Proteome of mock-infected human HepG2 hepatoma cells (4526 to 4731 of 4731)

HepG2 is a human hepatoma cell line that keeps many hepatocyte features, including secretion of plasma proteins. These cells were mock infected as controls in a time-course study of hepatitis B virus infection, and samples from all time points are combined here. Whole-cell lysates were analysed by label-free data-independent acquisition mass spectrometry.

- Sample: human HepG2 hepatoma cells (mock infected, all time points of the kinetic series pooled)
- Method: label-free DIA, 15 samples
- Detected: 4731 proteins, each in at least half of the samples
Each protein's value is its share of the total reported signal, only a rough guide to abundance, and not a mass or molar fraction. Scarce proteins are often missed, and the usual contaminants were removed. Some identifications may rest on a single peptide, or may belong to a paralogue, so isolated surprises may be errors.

4526. U5 small nuclear ribonucleoprotein TSSC4 (TSSC4) — 6.2 ppm, found in 13 of 15
4527. Mitochondrial thiamine pyrophosphate carrier (SLC25A19) — 6.2 ppm, found in 10 of 15
4528. Sodium channel protein type 8 subunit alpha (SCN8A) — 6.2 ppm, found in 10 of 15
4529. Deoxyribonuclease-1-like 1 (DNASE1L1) — 6.2 ppm, found in 12 of 15
4530. E3 ubiquitin-protein ligase RNF149 (RNF149) — 6.2 ppm, found in 8 of 15
4531. Leptin receptor gene-related protein (LEPROT) — 6.1 ppm, found in 12 of 15
4532. ADP-ribosylation factor-binding protein GGA1 (GGA1) — 6 ppm, found in 11 of 15
4533. Endonuclease/exonuclease/phosphatase family domain-containing protein 1 (EEPD1) — 6 ppm, found in 12 of 15
4534. Cyclin-dependent kinase 2-associated protein 1 (CDK2AP1) — 6 ppm
4535. Leucine-rich repeat-containing protein 41 (LRRC41) — 6 ppm
4536. Ras-responsive element-binding protein 1 (RREB1) — 6 ppm, found in 13 of 15
4537. Nucleotide sugar transporter SLC35D2 (SLC35D2) — 6 ppm, found in 11 of 15
4538. Intermembrane lipid transfer protein VPS13B (VPS13B) — 5.9 ppm, found in 13 of 15
4539. 3'-5' RNA helicase YTHDC2 (YTHDC2) — 5.9 ppm, found in 10 of 15
4540. 60S ribosomal export protein NMD3 (NMD3) — 5.9 ppm, found in 8 of 15
4541. Serine hydroxymethyltransferase, cytosolic (SHMT1) — 5.9 ppm, found in 8 of 15
4542. Glutathione hydrolase 5 proenzyme (GGT5) — 5.9 ppm, found in 9 of 15
4543. Dual specificity protein kinase CLK3 (CLK3) — 5.8 ppm, found in 13 of 15
4544. Wings apart-like protein homolog (WAPL) — 5.8 ppm, found in 14 of 15
4545. Annexin A3 (ANXA3) — 5.8 ppm, found in 12 of 15
4546. MAU2 chromatid cohesion factor homolog (MAU2) — 5.8 ppm, found in 14 of 15
4547. Thiopurine S-methyltransferase (TPMT) — 5.8 ppm, found in 11 of 15
4548. Elongator complex protein 5 (ELP5) — 5.7 ppm, found in 9 of 15
4549. Protein phosphatase 1 regulatory subunit 21 (PPP1R21) — 5.7 ppm, found in 12 of 15
4550. TOM1-like protein 2 (TOM1L2) — 5.7 ppm, found in 9 of 15
4551. Disabled homolog 2-interacting protein (DAB2IP) — 5.7 ppm, found in 11 of 15
4552. Protein Niban 2 (NIBAN2) — 5.7 ppm, found in 9 of 15
4553. E3 ubiquitin-protein ligase RNF13 (RNF13) — 5.6 ppm, found in 13 of 15
4554. BTB/POZ domain-containing protein 9 (BTBD9) — 5.6 ppm, found in 9 of 15
4555. Mediator of RNA polymerase II transcription subunit 16 (MED16) — 5.5 ppm, found in 9 of 15
4556. Zinc finger and BTB domain-containing protein 44 (ZBTB44) — 5.5 ppm, found in 9 of 15
4557. Peptide-N(4)-(N-acetyl-beta-glucosaminyl)asparagine amidase (NGLY1) — 5.5 ppm, found in 9 of 15
4558. Lethal(2) giant larvae protein homolog 1 (LLGL1) — 5.5 ppm, found in 8 of 15
4559. Neurochondrin (NCDN) — 5.5 ppm, found in 11 of 15
4560. Zinc finger protein 687 (ZNF687) — 5.4 ppm, found in 11 of 15
4561. Myotubularin-related protein 5 (SBF1) — 5.4 ppm, found in 13 of 15
4562. Protein Hikeshi (HIKESHI) — 5.3 ppm, found in 9 of 15
4563. UBX domain-containing protein 7 (UBXN7) — 5.3 ppm, found in 8 of 15
4564. GPI ethanolamine phosphate transferase 3, catalytic subunit (PIGO) — 5.3 ppm, found in 9 of 15
4565. Sodium bicarbonate cotransporter 3 (SLC4A7) — 5.2 ppm, found in 12 of 15
4566. BEN domain-containing protein 3 (BEND3) — 5.2 ppm, found in 12 of 15
4567. Cardiolipin synthase (CMP-forming) (CRLS1) — 5.2 ppm, found in 8 of 15
4568. Mesoderm-specific transcript homolog protein (MEST) — 5.2 ppm, found in 8 of 15
4569. Acetoacetyl-CoA synthetase (AACS) — 5 ppm, found in 10 of 15
4570. Chromodomain-helicase-DNA-binding protein 1 (CHD1) — 5 ppm, found in 13 of 15
4571. DNA/RNA-binding protein KIN17 (KIN) — 5 ppm, found in 13 of 15
4572. Ubiquitin carboxyl-terminal hydrolase 24 (USP24) — 5 ppm, found in 9 of 15
4573. Leucine-rich repeat-containing protein 40 (LRRC40) — 5 ppm, found in 8 of 15
4574. Gasdermin-D (GSDMD) — 5 ppm, found in 12 of 15
4575. Charged multivesicular body protein 3 (CHMP3) — 5 ppm, found in 9 of 15
4576. RING-type E3 ubiquitin-protein ligase PPIL2 (PPIL2) — 5 ppm, found in 8 of 15
4577. Fasciculation and elongation protein zeta-2 (FEZ2) — 5 ppm, found in 11 of 15
4578. General transcription factor 3C polypeptide 5 (GTF3C5) — 4.9 ppm, found in 12 of 15
4579. Integrator complex subunit 14 (INTS14) — 4.8 ppm, found in 10 of 15
4580. Protein enabled homolog (ENAH) — 4.8 ppm, found in 10 of 15
4581. N-acetylglucosamine-6-phosphate deacetylase (AMDHD2) — 4.8 ppm, found in 8 of 15
4582. Cysteine-rich motor neuron 1 protein (CRIM1) — 4.8 ppm, found in 9 of 15
4583. EKC/KEOPS complex subunit LAGE3 (LAGE3) — 4.8 ppm, found in 12 of 15
4584. Importin-11 (IPO11) — 4.8 ppm, found in 9 of 15
4585. Telomerase protein component 1 (TEP1) — 4.8 ppm, found in 12 of 15
4586. Aminopeptidase NAALADL1 (NAALADL1) — 4.8 ppm, found in 12 of 15
4587. Receptor-type tyrosine-protein phosphatase S (PTPRS) — 4.7 ppm, found in 9 of 15
4588. Actin-related protein 10 (ACTR10) — 4.7 ppm, found in 11 of 15
4589. Peroxisomal membrane protein PEX16 (PEX16) — 4.7 ppm, found in 14 of 15
4590. Fibulin-1 (FBLN1) — 4.7 ppm, found in 11 of 15
4591. Spindle and centriole-associated protein 1 (SPICE1) — 4.7 ppm, found in 13 of 15
4592. General transcription factor IIF subunit 1 (GTF2F1) — 4.7 ppm, found in 9 of 15
4593. Solute carrier family 25 member 32 (SLC25A32) — 4.7 ppm
4594. Zinc finger protein 316 (ZNF316) — 4.7 ppm, found in 8 of 15
4595. Splicing factor YJU2 (YJU2) — 4.7 ppm, found in 10 of 15
4596. Pre-mRNA-splicing factor 38B (PRPF38B) — 4.6 ppm, found in 10 of 15
4597. Serine/threonine-protein phosphatase 4 regulatory subunit 2 (PPP4R2) — 4.6 ppm
4598. Lysosomal cobalamin transport escort protein LMBD1 (LMBRD1) — 4.5 ppm, found in 12 of 15
4599. F-box only protein 11 (FBXO11) — 4.5 ppm, found in 12 of 15
4600. 5'(3')-deoxyribonucleotidase, cytosolic type (NT5C) — 4.5 ppm, found in 10 of 15
4601. Uridine phosphorylase 1 (UPP1) — 4.5 ppm, found in 8 of 15
4602. tRNA-dihydrouridine(16/17) synthase [NAD(P)(+)]-like (DUS1L) — 4.5 ppm, found in 8 of 15
4603. Anaphase-promoting complex subunit 16 (ANAPC16) — 4.4 ppm, found in 8 of 15
4604. Ribonuclease 3 (DROSHA) — 4.4 ppm, found in 12 of 15
4605. Sodium-coupled neutral amino acid symporter 1 (SLC38A1) — 4.4 ppm, found in 13 of 15
4606. Beta/gamma crystallin domain-containing protein 1 (CRYBG1) — 4.4 ppm, found in 10 of 15
4607. Serine-protein kinase ATM (ATM) — 4.4 ppm, found in 8 of 15
4608. Replication factor C subunit 5 (RFC5) — 4.4 ppm, found in 10 of 15
4609. Tripartite motif-containing protein 14 (TRIM14) — 4.3 ppm, found in 12 of 15
4610. FERM domain-containing protein 8 (FRMD8) — 4.3 ppm, found in 8 of 15
4611. Protein archease (ZBTB8OS) — 4.3 ppm, found in 9 of 15
4612. Histone-lysine N-methyltransferase EHMT2 (EHMT2) — 4.3 ppm, found in 8 of 15
4613. N-alpha-acetyltransferase 20 (NAA20) — 4.2 ppm, found in 12 of 15
4614. Ubinuclein-1 (UBN1) — 4.2 ppm, found in 13 of 15
4615. YTH domain-containing family protein 1 (YTHDF1) — 4.2 ppm, found in 8 of 15
4616. Arf-GAP with GTPase, ANK repeat and PH domain-containing protein 3 (AGAP3) — 4.2 ppm, found in 8 of 15
4617. tRNA (uracil-5-)-methyltransferase homolog B (TRMT2B) — 4.2 ppm, found in 14 of 15
4618. Dynein axonemal assembly factor 5 (DNAAF5) — 4.2 ppm, found in 10 of 15
4619. Alpha-mannosidase 2C1 (MAN2C1) — 4.2 ppm, found in 11 of 15
4620. tRNA (34-2'-O)-methyltransferase regulator WDR6 (WDR6) — 4.2 ppm, found in 8 of 15
4621. Insulin-like growth factor-binding protein 4 (IGFBP4) — 4.2 ppm, found in 11 of 15
4622. WD repeat-containing protein 82 (WDR82) — 4.2 ppm, found in 10 of 15
4623. Protein PAXX (PAXX) — 4.2 ppm, found in 9 of 15
4624. CLIP-associating protein 2 (CLASP2) — 4.1 ppm, found in 12 of 15
4625. Inositol-trisphosphate 3-kinase A (ITPKA) — 4.1 ppm, found in 14 of 15
4626. DIS3-like exonuclease 1 (DIS3L) — 4.1 ppm, found in 8 of 15
4627. Ribitol 5-phosphate transferase FKRP (FKRP) — 4.1 ppm, found in 9 of 15
4628. CCR4-NOT transcription complex subunit 10 (CNOT10) — 4.1 ppm, found in 8 of 15
4629. Sorting nexin-14 (SNX14) — 4.1 ppm
4630. Epidermal growth factor receptor (EGFR) — 4 ppm, found in 10 of 15
4631. Uridine-cytidine kinase-like 1 (UCKL1) — 4 ppm, found in 11 of 15
4632. Splicing factor ESS-2 homolog (ESS2) — 4 ppm, found in 11 of 15
4633. ARF GTPase-activating protein GIT2 (GIT2) — 4 ppm, found in 9 of 15
4634. Succinate dehydrogenase assembly factor 2, mitochondrial (SDHAF2) — 3.9 ppm, found in 14 of 15
4635. Solute carrier family 25 member 35 (SLC25A35) — 3.9 ppm, found in 10 of 15
4636. Protein MEMO1 (MEMO1) — 3.9 ppm, found in 8 of 15
4637. DNA primase small subunit (PRIM1) — 3.9 ppm, found in 8 of 15
4638. Sodium- and chloride-dependent GABA transporter 3 (SLC6A11) — 3.9 ppm, found in 12 of 15
4639. ASNSD1 upstream open reading frame protein (ASDURF) — 3.9 ppm, found in 8 of 15
4640. Dedicator of cytokinesis protein 5 (DOCK5) — 3.8 ppm, found in 8 of 15
4641. Glomulin (GLMN) — 3.8 ppm, found in 10 of 15
4642. Arginine/serine-rich coiled-coil protein 2 (RSRC2) — 3.8 ppm, found in 10 of 15
4643. Serine/threonine-protein kinase WNK4 (WNK4) — 3.8 ppm, found in 10 of 15
4644. Phospholipid-transporting ATPase ABCA3 (ABCA3) — 3.8 ppm, found in 12 of 15
4645. Activating signal cointegrator 1 complex subunit 1 (ASCC1) — 3.7 ppm, found in 9 of 15
4646. Inositol hexakisphosphate and diphosphoinositol-pentakisphosphate kinase 2 (PPIP5K2) — 3.7 ppm, found in 8 of 15
4647. RILP-like protein 1 (RILPL1) — 3.7 ppm, found in 8 of 15
4648. Endophilin-B2 (SH3GLB2) — 3.6 ppm, found in 13 of 15
4649. Regulator of nonsense transcripts 3B (UPF3B) — 3.6 ppm, found in 9 of 15
4650. Ras-related protein Rab-1B (RAB1B) — 3.6 ppm, found in 11 of 15
4651. Rab11 family-interacting protein 5 (RAB11FIP5) — 3.6 ppm, found in 10 of 15
4652. Alpha/beta hydrolase domain-containing protein 17C (ABHD17C) — 3.5 ppm, found in 9 of 15
4653. WW domain-containing adapter protein with coiled-coil (WAC) — 3.5 ppm, found in 9 of 15
4654. Serpin A11 (SERPINA11) — 3.5 ppm, found in 11 of 15
4655. Protein FAM219B (FAM219B) — 3.5 ppm, found in 12 of 15
4656. Transcription elongation factor A protein-like 4 (TCEAL4) — 3.4 ppm, found in 9 of 15
4657. GPI ethanolamine phosphate transferase 1 (PIGN) — 3.4 ppm
4658. Succinate dehydrogenase [ubiquinone] cytochrome b small subunit, mitochondrial (SDHD) — 3.4 ppm, found in 8 of 15
4659. Serine/threonine-protein phosphatase 2A 56 kDa regulatory subunit epsilon isoform (PPP2R5E) — 3.3 ppm, found in 8 of 15
4660. Mediator of RNA polymerase II transcription subunit 9 (MED9) — 3.3 ppm, found in 11 of 15
4661. Gem-associated protein 2 (GEMIN2) — 3.3 ppm, found in 10 of 15
4662. Solute carrier family 2, facilitated glucose transporter member 9 (SLC2A9) — 3.2 ppm, found in 14 of 15
4663. YEATS domain-containing protein 2 (YEATS2) — 3.2 ppm, found in 13 of 15
4664. Bromodomain-containing protein 8 (BRD8) — 3.2 ppm
4665. Very large A-kinase anchor protein (CRYBG3) — 3.2 ppm, found in 10 of 15
4666. U11/U12 small nuclear ribonucleoprotein 48 kDa protein (SNRNP48) — 3.2 ppm, found in 10 of 15
4667. Oxaloacetate tautomerase FAHD2B, mitochondrial (FAHD2B) — 3.2 ppm, found in 9 of 15
4668. Death domain-containing protein CRADD (CRADD) — 3.1 ppm, found in 11 of 15
4669. Cytochrome c oxidase assembly protein COX14 (COX14) — 3.1 ppm, found in 8 of 15
4670. Growth factor receptor-bound protein 7 (GRB7) — 3.1 ppm, found in 10 of 15
4671. Mitochondrial import inner membrane translocase subunit Tim17-A (TIMM17A) — 3.1 ppm, found in 8 of 15
4672. Semaphorin-3G (SEMA3G) — 3 ppm, found in 10 of 15
4673. Vacuolar fusion protein MON1 homolog B (MON1B) — 3 ppm, found in 11 of 15
4674. Vacuolar protein sorting-associated protein 41 homolog (VPS41) — 3 ppm, found in 12 of 15
4675. Signal transducer and activator of transcription 6 (STAT6) — 2.9 ppm, found in 9 of 15
4676. ATPase MORC2 (MORC2) — 2.9 ppm, found in 9 of 15
4677. Mitochondrial glycine transporter (SLC25A38) — 2.9 ppm, found in 13 of 15
4678. Epimerase family protein SDR39U1 (SDR39U1) — 2.9 ppm
4679. Triple functional domain protein (TRIO) — 2.9 ppm, found in 10 of 15
4680. Peptidyl-prolyl cis-trans isomerase H (PPIH) — 2.9 ppm, found in 9 of 15
4681. Ribonucleoside-diphosphate reductase subunit M2 B (RRM2B) — 2.8 ppm, found in 12 of 15
4682. Transcription initiation factor TFIID subunit 2 (TAF2) — 2.8 ppm
4683. Outer dense fiber protein 2 (ODF2) — 2.8 ppm, found in 11 of 15
4684. Alpha-catulin (CTNNAL1) — 2.6 ppm, found in 9 of 15
4685. Solute carrier family 2, facilitated glucose transporter member 3 (SLC2A3) — 2.6 ppm, found in 9 of 15
4686. Lymphoid-specific helicase (HELLS) — 2.6 ppm, found in 12 of 15
4687. ATP5MPL — 2.6 ppm, found in 9 of 15
4688. NAD-capped RNA hydrolase NUDT12 (NUDT12) — 2.5 ppm, found in 10 of 15
4689. Zinc finger FYVE domain-containing protein 26 (ZFYVE26) — 2.5 ppm, found in 10 of 15
4690. Poliovirus receptor (PVR) — 2.5 ppm, found in 10 of 15
4691. Unconventional myosin-VIIa (MYO7A) — 2.5 ppm, found in 11 of 15
4692. Extracellular sulfatase Sulf-2 (SULF2) — 2.5 ppm, found in 11 of 15
4693. Equilibrative nucleoside transporter 1 (SLC29A1) — 2.3 ppm, found in 11 of 15
4694. High mobility group nucleosome-binding domain-containing protein 3 (HMGN3) — 2.3 ppm, found in 12 of 15
4695. Adenomatous polyposis coli protein (APC) — 2.3 ppm, found in 10 of 15
4696. Zinc finger protein 280C (ZNF280C) — 2.3 ppm, found in 8 of 15
4697. Myocardin-related transcription factor B (MRTFB) — 2.3 ppm, found in 9 of 15
4698. Alpha-synuclein (SNCA) — 2.2 ppm, found in 11 of 15
4699. Ubiquitin-like domain-containing CTD phosphatase 1 (UBLCP1) — 2.2 ppm, found in 9 of 15
4700. Sperm-associated antigen 1 (SPAG1) — 2.2 ppm, found in 10 of 15
4701. GPI alpha-1,2-mannosyltransferase 3 (PIGB) — 2.2 ppm, found in 8 of 15
4702. NF-kappa-B essential modulator (IKBKG) — 2.1 ppm, found in 12 of 15
4703. Vacuolar protein sorting-associated protein 37A (VPS37A) — 2.1 ppm, found in 9 of 15
4704. Transmembrane protein 131 (TMEM131) — 2.1 ppm, found in 11 of 15
4705. Target of EGR1 protein 1 (TOE1) — 2.1 ppm, found in 13 of 15
4706. Transcription factor E2F4 (E2F4) — 2 ppm, found in 8 of 15
4707. AP-5 complex subunit beta-1 (AP5B1) — 2 ppm, found in 11 of 15
4708. Mediator of RNA polymerase II transcription subunit 31 (MED31) — 1.9 ppm, found in 13 of 15
4709. DNA primase large subunit (PRIM2) — 1.8 ppm, found in 12 of 15
4710. Putative pre-mRNA-splicing factor ATP-dependent RNA helicase DHX32 (DHX32) — 1.8 ppm, found in 14 of 15
4711. Exocyst complex component 6 (EXOC6) — 1.7 ppm, found in 12 of 15
4712. Volume-regulated anion channel subunit LRRC8D (LRRC8D) — 1.7 ppm, found in 13 of 15
4713. Probable RNA-binding protein EIF1AD (EIF1AD) — 1.6 ppm, found in 10 of 15
4714. Cyclin-dependent kinase 5 (CDK5) — 1.5 ppm, found in 11 of 15
4715. Casein kinase I isoform gamma-1 (CSNK1G1) — 1.4 ppm, found in 11 of 15
4716. STK19 — 1.4 ppm, found in 8 of 15
4717. CMP-sialic acid transporter (SLC35A1) — 1.4 ppm, found in 8 of 15
4718. Mucosa-associated lymphoid tissue lymphoma translocation protein 1 (MALT1) — 1.4 ppm, found in 9 of 15
4719. DNA-directed RNA polymerase III subunit RPC5 (POLR3E) — 1.3 ppm, found in 8 of 15
4720. Dr1-associated corepressor (DRAP1) — 1.3 ppm, found in 8 of 15
4721. Nucleolus and neural progenitor protein (NEPRO) — 1.2 ppm, found in 8 of 15
4722. RUN and FYVE domain-containing protein 2 (RUFY2) — 1.2 ppm, found in 9 of 15
4723. NADPH-dependent 3-demethoxyubiquinone 3-hydroxylase, mitochondrial (COQ7) — 1.2 ppm, found in 11 of 15
4724. Carbohydrate sulfotransferase 7 (CHST7) — 1.1 ppm, found in 9 of 15
4725. Atlastin-3 (ATL3) — 1 ppm, found in 9 of 15
4726. Tetratricopeptide repeat protein 14 (TTC14) — 0.97 ppm, found in 8 of 15
4727. KN motif and ankyrin repeat domain-containing protein 4 (KANK4) — 0.91 ppm, found in 8 of 15
4728. TAZ — 0.74 ppm, found in 8 of 15
4729. Pericentrin (PCNT) — 0.73 ppm, found in 8 of 15
4730. E3 ubiquitin-protein ligase RNF123 (RNF123) — 0.7 ppm, found in 8 of 15
4731. ORM1-like protein 2 (ORMDL2) — 0.62 ppm, found in 9 of 15